Proteins in untreated human HCT116 colon carcinoma cells carrying a caspase-3 activity reporter (1 to 226 of 5670)

HCT116 colorectal carcinoma cells were engineered to express a Venus-based fluorescent sensor that lights up only after cleavage at a caspase-3 recognition site. The caspase genes were left intact. The cells were metabolically labelled with heavy-isotope arginine and lysine and left untreated to act as the reference in a study of cisplatin-induced protein cleavage. The soluble fraction of a hot SDS lysate was analysed after centrifugation to remove nuclei and debris.

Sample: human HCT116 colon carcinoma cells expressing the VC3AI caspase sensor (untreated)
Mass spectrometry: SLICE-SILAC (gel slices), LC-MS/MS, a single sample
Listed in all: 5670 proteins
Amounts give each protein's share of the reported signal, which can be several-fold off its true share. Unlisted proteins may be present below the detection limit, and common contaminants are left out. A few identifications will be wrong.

1. HSP90AB1 – Heat shock protein HSP 90-beta [P08238] | 2.1%
2. ACTG1 – Actin, cytoplasmic 2 [P63261] | 1.8%
3. EEF1A1/EEF1A1P5 – Elongation factor 1-alpha 1 [P68104] | 1.6%
4. H4C1 – Histone H4 [P62805] | 1.4%
5. PKM – Pyruvate kinase PKM [P14618] | 1.3%
6. FASN – Fatty acid synthase [P49327] | 1.2%
7. ENO1 – Alpha-enolase [P06733] | 1.1%
8. HSP90AA1 – Heat shock protein HSP 90-alpha [P07900] | 1.1%
9. EEF2 – Elongation factor 2 [P13639] | 1.1%
10. KRT8 – Keratin, type II cytoskeletal 8 [P05787] | 1%
11. HSPD1 – 60 kDa heat shock protein, mitochondrial [P10809] | 0.87%
12. KRT18 – Keratin, type I cytoskeletal 18 [P05783] | 0.84%
13. HSPA8 – Heat shock cognate 71 kDa protein [P11142] | 0.84%
14. TPI1 – Triosephosphate isomerase [P60174] | 0.83%
15. EZR – Ezrin [P15311] | 0.78%
16. TUBA1B – Tubulin alpha-1B chain [P68363] | 0.76%
17. TUBB4B – Tubulin beta-4B chain [P68371] | 0.74%
18. HSPA5 – Endoplasmic reticulum chaperone BiP [P11021] | 0.69%
19. H2AC20/H2AC18 – Histone H2A type 2-C [Q16777] | 0.67%
20. KRT19 – Keratin, type I cytoskeletal 19 [P08727] | 0.67%
21. H2BC13/H2BC14/H2BC15/… – Histone H2B type 1-L [Q99880] | 0.67%
22. PLEC – Plectin [Q15149] | 0.61%
23. GAPDH – Glyceraldehyde-3-phosphate dehydrogenase [P04406] | 0.59%
24. H3-3A – Histone H3.3 [P84243] | 0.55%
25. LMNA – Prelamin-A/C [P02545] | 0.51%
26. LDHB – L-lactate dehydrogenase B chain [P07195] | 0.51%
27. ALDOA – Fructose-bisphosphate aldolase A [P04075] | 0.48%
28. YWHAE – 14-3-3 protein epsilon [P62258] | 0.47%
29. NCL – Nucleolin [P19338] | 0.46%
30. PFN1 – Profilin-1 [P07737] | 0.46%
31. ANXA2/ANXA2P2 – Annexin A2 [P07355] | 0.45%
32. HNRNPA2B1 – Heterogeneous nuclear ribonucleoproteins A2/B1 [P22626] | 0.44%
33. ACTN4 – Alpha-actinin-4 [O43707] | 0.43%
34. LDHA – L-lactate dehydrogenase A chain [P00338] | 0.42%
35. MYH9 – Myosin-9 [P35579] | 0.42%
36. HNRNPA1/HNRNPA1L2 – Heterogeneous nuclear ribonucleoprotein A1 [P09651] | 0.41%
37. HSP90B1 – Endoplasmin [P14625] | 0.4%
38. YWHAZ – 14-3-3 protein zeta/delta [P63104] | 0.39%
39. P4HB – Protein disulfide-isomerase [P07237] | 0.38%
40. ANXA1 – Annexin A1 [P04083] | 0.37%
41. FLNA – Filamin-A [P21333] | 0.37%
42. CLTC – Clathrin heavy chain 1 [Q00610] | 0.37%
43. PRDX1 – Peroxiredoxin-1 [Q06830] | 0.37%
44. HSPA1B/HSPA1A – Heat shock 70 kDa protein 1B [P0DMV9] | 0.36%
45. PPIA – Peptidyl-prolyl cis-trans isomerase A [P62937] | 0.35%
46. HSPB1 – Heat shock protein beta-1 [P04792] | 0.34%
47. TKT – Transketolase [P29401] | 0.34%
48. CCT2 – T-complex protein 1 subunit beta [P78371] | 0.33%
49. HNRNPK – Heterogeneous nuclear ribonucleoprotein K [P61978] | 0.33%
50. RPS27A – Ubiquitin-ribosomal protein eS31 fusion protein [P62979] | 0.33%
51. ATP5F1B – ATP synthase F(1) complex subunit beta, mitochondrial [P06576] | 0.33%
52. ATP5F1A – ATP synthase F(1) complex subunit alpha, mitochondrial [P25705] | 0.32%
53. NME1 – Nucleoside diphosphate kinase A [P15531] | 0.32%
54. RPLP0/RPLP0P6 – Large ribosomal subunit protein uL10 [P05388] | 0.32%
55. CSE1L – Exportin-2 [P55060] | 0.31%
56. CFL1 – Cofilin-1 [P23528] | 0.31%
57. TCP1 – T-complex protein 1 subunit alpha [P17987] | 0.31%
58. NPM1 – Nucleophosmin [P06748] | 0.3%
59. PDIA3 – Protein disulfide-isomerase A3 [P30101] | 0.29%
60. RAN – GTP-binding nuclear protein Ran [P62826] | 0.29%
61. EEF1G – Elongation factor 1-gamma [P26641] | 0.28%
62. CCT3 – T-complex protein 1 subunit gamma [P49368] | 0.28%
63. CCT8 – T-complex protein 1 subunit theta [P50990] | 0.27%
64. FLNB – Filamin-B [O75369] | 0.27%
65. PGK1 – Phosphoglycerate kinase 1 [P00558] | 0.26%
66. CCT5 – T-complex protein 1 subunit epsilon [P48643] | 0.26%
67. HNRNPU – Heterogeneous nuclear ribonucleoprotein U [Q00839] | 0.25%
68. CCT6A – T-complex protein 1 subunit zeta [P40227] | 0.25%
69. CCT4 – T-complex protein 1 subunit delta [P50991] | 0.25%
70. RPL4 – Large ribosomal subunit protein uL4 [P36578] | 0.24%
71. HNRNPM – Heterogeneous nuclear ribonucleoprotein M [P52272] | 0.24%
72. UBA1 – Ubiquitin-like modifier-activating enzyme 1 [P22314] | 0.24%
73. CCT7 – T-complex protein 1 subunit eta [Q99832] | 0.24%
74. RACK1 – Small ribosomal subunit protein RACK1 [P63244] | 0.23%
75. HSPE1 – 10 kDa heat shock protein, mitochondrial [P61604] | 0.23%
76. EIF4A1 – Eukaryotic initiation factor 4A-I [P60842] | 0.22%
77. GPI – Glucose-6-phosphate isomerase [P06744] | 0.22%
78. DYNC1H1 – Cytoplasmic dynein 1 heavy chain 1 [Q14204] | 0.22%
79. LGALS1 – Galectin-1 [P09382] | 0.21%
80. RPS3 – Small ribosomal subunit protein uS3 [P23396] | 0.21%
81. HSPA9 – Stress-70 protein, mitochondrial [P38646] | 0.21%
82. RPL7 – Large ribosomal subunit protein uL30 [P18124] | 0.2%
83. TUBB – Tubulin beta chain [P07437] | 0.2%
84. XRCC6 – X-ray repair cross-complementing protein 6 [P12956] | 0.19%
85. STIP1 – Stress-induced-phosphoprotein 1 [P31948] | 0.19%
86. PDIA4 – Protein disulfide-isomerase A4 [P13667] | 0.19%
87. MDH2 – Malate dehydrogenase, mitochondrial [P40926] | 0.19%
88. XRCC5 – X-ray repair cross-complementing protein 5 [P13010] | 0.18%
89. VCP – Transitional endoplasmic reticulum ATPase [P55072] | 0.18%
90. LRPPRC – Leucine-rich PPR motif-containing protein, mitochondrial [P42704] | 0.18%
91. SLC25A6 – ADP/ATP translocase 3 [P12236] | 0.18%
92. RPS13 – Small ribosomal subunit protein uS15 [P62277] | 0.17%
93. PRDX6 – Peroxiredoxin-6 [P30041] | 0.17%
94. RPS8 – Small ribosomal subunit protein eS8 [P62241] | 0.17%
95. RPL30 – Large ribosomal subunit protein eL30 [P62888] | 0.17%
96. RPS4X – Small ribosomal subunit protein eS4, X isoform [P62701] | 0.17%
97. AHCY – Adenosylhomocysteinase [P23526] | 0.17%
98. RPS18 – Small ribosomal subunit protein uS13 [P62269] | 0.16%
99. FKBP4 – Peptidyl-prolyl cis-trans isomerase FKBP4 [Q02790] | 0.16%
100. TUFM – Elongation factor Tu, mitochondrial [P49411] | 0.16%
101. IMPDH2 – Inosine-5'-monophosphate dehydrogenase 2 [P12268] | 0.16%
102. PAICS – Bifunctional phosphoribosylaminoimidazole carboxylase/phosphoribosylaminoimidazole succinocarboxamide synthetase [P22234] | 0.16%
103. PA2G4 – Proliferation-associated protein 2G4 [Q9UQ80] | 0.16%
104. ACLY – ATP-citrate synthase [P53396] | 0.16%
105. FSCN1 – Fascin [Q16658] | 0.16%
106. KPNB1 – Importin subunit beta-1 [Q14974] | 0.15%
107. AHNAK – Neuroblast differentiation-associated protein AHNAK [Q09666] | 0.15%
108. EIF5A/EIF5AL1 – Eukaryotic translation initiation factor 5A-1 [P63241] | 0.15%
109. PHB2 – Prohibitin-2 [Q99623] | 0.15%
110. HNRNPC/HNRNPCL4/HNRNPCL1/… – Heterogeneous nuclear ribonucleoproteins C1/C2 [P07910] | 0.14%
111. PRKDC – DNA-dependent protein kinase catalytic subunit [P78527] | 0.14%
112. RPS3A – Small ribosomal subunit protein eS1 [P61247] | 0.14%
113. HSPA4 – Heat shock 70 kDa protein 4 [P34932] | 0.14%
114. FABP5 – Fatty acid-binding protein 5 [Q01469] | 0.14%
115. RPL7A – Large ribosomal subunit protein eL8 [P62424] | 0.14%
116. PPIB – Peptidyl-prolyl cis-trans isomerase B [P23284] | 0.14%
117. RPN1 – Dolichyl-diphosphooligosaccharide--protein glycosyltransferase subunit 1 [P04843] | 0.14%
118. PRDX4 – Peroxiredoxin-4 [Q13162] | 0.14%
119. CLIC1 – Chloride intracellular channel protein 1 [O00299] | 0.14%
120. HNRNPH1 – Heterogeneous nuclear ribonucleoprotein H [P31943] | 0.14%
121. DDX5 – Probable ATP-dependent RNA helicase DDX5 [P17844] | 0.14%
122. RPS9 – Small ribosomal subunit protein uS4 [P46781] | 0.14%
123. PTBP1 – Polypyrimidine tract-binding protein 1 [P26599] | 0.14%
124. IQGAP1 – Ras GTPase-activating-like protein IQGAP1 [P46940] | 0.13%
125. SFPQ – Splicing factor, proline- and glutamine-rich [P23246] | 0.13%
126. CANX – Calnexin [P27824] | 0.13%
127. G6PD – Glucose-6-phosphate 1-dehydrogenase [P11413] | 0.13%
128. AKAP12 – A-kinase anchor protein 12 [Q02952] | 0.13%
129. PGAM1 – Phosphoglycerate mutase 1 [P18669] | 0.13%
130. S100A6 – Protein S100-A6 [P06703] | 0.13%
131. EEF1D – Elongation factor 1-delta [P29692] | 0.13%
132. PHB1 – Prohibitin 1 [P35232] | 0.13%
133. PABPC1 – Polyadenylate-binding protein 1 [P11940] | 0.13%
134. PTGES3 – Prostaglandin E synthase 3 [Q15185] | 0.13%
135. DHX9 – ATP-dependent RNA helicase A [Q08211] | 0.13%
136. TLN1 – Talin-1 [Q9Y490] | 0.13%
137. RPL8 – Large ribosomal subunit protein uL2 [P62917] | 0.13%
138. ANXA3 – Annexin A3 [P12429] | 0.13%
139. RPLP2 – Large ribosomal subunit protein P2 [P05387] | 0.13%
140. EIF4A3 – Eukaryotic initiation factor 4A-III [P38919] | 0.13%
141. GSTP1 – Glutathione S-transferase P [P09211] | 0.12%
142. NME2 – Nucleoside diphosphate kinase B [P22392] | 0.12%
143. EIF3A – Eukaryotic translation initiation factor 3 subunit A [Q14152] | 0.12%
144. YWHAQ – 14-3-3 protein theta [P27348] | 0.12%
145. PGD – 6-phosphogluconate dehydrogenase, decarboxylating [P52209] | 0.12%
146. PCNA – Proliferating cell nuclear antigen [P12004] | 0.12%
147. EPRS1 – Bifunctional glutamate/proline--tRNA ligase [P07814] | 0.12%
148. GART – Trifunctional purine biosynthetic protein adenosine-3 [P22102] | 0.12%
149. RPL10A – Large ribosomal subunit protein uL1 [P62906] | 0.12%
150. DDX21 – Nucleolar RNA helicase 2 [Q9NR30] | 0.12%
151. H1-2/H1-4/H1-3 – Histone H1.2 [P16403] | 0.12%
152. SNRNP200 – U5 small nuclear ribonucleoprotein 200 kDa helicase [O75643] | 0.12%
153. RPL3 – Large ribosomal subunit protein uL3 [P39023] | 0.12%
154. GCN1 – Stalled ribosome sensor GCN1 [Q92616] | 0.11%
155. PRPF8 – Pre-mRNA-processing-splicing factor 8 [Q6P2Q9] | 0.11%
156. RPS10/RPS10P5 – Small ribosomal subunit protein eS10 [P46783] | 0.11%
157. PARP1 – Poly [ADP-ribose] polymerase 1 [P09874] | 0.11%
158. HSPH1 – Heat shock protein 105 kDa [Q92598] | 0.11%
159. RPL11 – Large ribosomal subunit protein uL5 [P62913] | 0.11%
160. DDX39B – Spliceosome RNA helicase DDX39B [Q13838] | 0.11%
161. HNRNPR – Heterogeneous nuclear ribonucleoprotein R [O43390] | 0.11%
162. RPL27 – Large ribosomal subunit protein eL27 [P61353] | 0.11%
163. CKB – Creatine kinase B-type [P12277] | 0.11%
164. RPS16 – Small ribosomal subunit protein uS9 [P62249] | 0.11%
165. CAD – Multifunctional protein CAD [P27708] | 0.11%
166. EIF4G1 – Eukaryotic translation initiation factor 4 gamma 1 [Q04637] | 0.11%
167. RPS5 – Small ribosomal subunit protein uS7 [P46782] | 0.11%
168. RPS11 – Small ribosomal subunit protein uS17 [P62280] | 0.1%
169. ARF4 – ADP-ribosylation factor 4 [P18085] | 0.1%
170. ILF3 – Interleukin enhancer-binding factor 3 [Q12906] | 0.1%
171. IPO5 – Importin-5 [O00410] | 0.1%
172. TRIM28 – Transcription intermediary factor 1-beta [Q13263] | 0.1%
173. DSP – Desmoplakin [P15924] | 0.1%
174. TXN – Thioredoxin [P10599] | 0.1%
175. RPL6 – Large ribosomal subunit protein eL6 [Q02878] | 0.1%
176. SFN – 14-3-3 protein sigma [P31947] | 0.1%
177. TOP1 – DNA topoisomerase 1 [P11387] | 0.1%
178. RPL18A – Large ribosomal subunit protein eL20 [Q02543] | 0.1%
179. PFKP – ATP-dependent 6-phosphofructokinase, platelet type [Q01813] | 0.1%
180. GANAB – Neutral alpha-glucosidase AB [Q14697] | 0.1%
181. LMNB1 – Lamin-B1 [P20700] | 0.1%
182. SERBP1 – SERPINE1 mRNA-binding protein 1 [Q8NC51] | 0.099%
183. RPS7 – Small ribosomal subunit protein eS7 [P62081] | 0.099%
184. HNRNPD – Heterogeneous nuclear ribonucleoprotein D0 [Q14103] | 0.098%
185. PPP2R1A – Serine/threonine-protein phosphatase 2A 65 kDa regulatory subunit A alpha isoform [P30153] | 0.098%
186. PPP1CA – Serine/threonine-protein phosphatase PP1-alpha catalytic subunit [P62136] | 0.096%
187. CALR – Calreticulin [P27797] | 0.096%
188. PSMD2 – 26S proteasome non-ATPase regulatory subunit 2 [Q13200] | 0.096%
189. HNRNPL – Heterogeneous nuclear ribonucleoprotein L [P14866] | 0.096%
190. TARS1 – Threonine--tRNA ligase 1, cytoplasmic [P26639] | 0.096%
191. MCM3 – DNA replication licensing factor MCM3 [P25205] | 0.096%
192. RPS12 – Small ribosomal subunit protein eS12 [P25398] | 0.095%
193. ILF2 – Interleukin enhancer-binding factor 2 [Q12905] | 0.095%
194. RPL23 – Large ribosomal subunit protein uL14 [P62829] | 0.094%
195. CACYBP – Calcyclin-binding protein [Q9HB71] | 0.094%
196. PRDX2 – Peroxiredoxin-2 [P32119] | 0.094%
197. PRDX3 – Thioredoxin-dependent peroxide reductase, mitochondrial [P30048] | 0.094%
198. AARS1 – Alanine--tRNA ligase, cytoplasmic [P49588] | 0.092%
199. VDAC1 – Non-selective voltage-gated ion channel VDAC1 [P21796] | 0.092%
200. ASNS – Asparagine synthetase [glutamine-hydrolyzing] [P08243] | 0.091%
201. SHMT2 – Serine hydroxymethyltransferase, mitochondrial [P34897] | 0.091%
202. RPL12 – Large ribosomal subunit protein uL11 [P30050] | 0.089%
203. GARS1 – Glycine--tRNA ligase [P41250] | 0.089%
204. HMGB1/HMGB1P1 – High mobility group protein B1 [P09429] | 0.089%
205. LRRC59 – Leucine-rich repeat-containing protein 59 [Q96AG4] | 0.089%
206. PCBP2 – Poly(rC)-binding protein 2 [Q15366] | 0.089%
207. MYL6 – Myosin light polypeptide 6 [P60660] | 0.089%
208. MTHFD1 – C-1-tetrahydrofolate synthase, cytoplasmic [P11586] | 0.089%
209. G3BP1 – Ras GTPase-activating protein-binding protein 1 [Q13283] | 0.088%
210. YBX3 – Y-box-binding protein 3 [P16989] | 0.088%
211. IARS1 – Isoleucine--tRNA ligase, cytoplasmic [P41252] | 0.086%
212. SET/SETSIP – Protein SET [Q01105] | 0.086%
213. H2BC21/H2BC3/H2BC17/… – Histone H2B type 2-E [Q16778] | 0.085%
214. NPEPPS – Puromycin-sensitive aminopeptidase [P55786] | 0.085%
215. TFRC – Transferrin receptor protein 1 [P02786] | 0.085%
216. SLC25A3 – Solute carrier family 25 member 3 [Q00325] | 0.085%
217. SYNCRIP – Heterogeneous nuclear ribonucleoprotein Q [O60506] | 0.084%
218. ANXA5 – Annexin A5 [P08758] | 0.084%
219. CAP1 – Adenylyl cyclase-associated protein 1 [Q01518] | 0.084%
220. TRAP1 – Heat shock protein 75 kDa, mitochondrial [Q12931] | 0.084%
221. OLA1 – Obg-like ATPase 1 [Q9NTK5] | 0.084%
222. MATR3 – Matrin-3 [P43243] | 0.084%
223. GPS1 – COP9 signalosome complex subunit 1 [Q13098] | 0.084%
224. YARS1 – Tyrosine--tRNA ligase, cytoplasmic [P54577] | 0.083%
225. VDAC2 – Non-selective voltage-gated ion channel VDAC2 [P45880] | 0.083%
226. RPS20 – Small ribosomal subunit protein uS10 [P60866] | 0.082%

Highly abundant cytoplasmic proteins lead this list: HSP90, actin, elongation factors 1-alpha and 2, and glycolytic enzymes such as pyruvate kinase, enolase and triosephosphate isomerase. Core histones are also prominent. Keratins 8, 18 and 19 reflect the epithelial origin of the line, and fatty acid synthase is highly represented, as is common in carcinoma cells.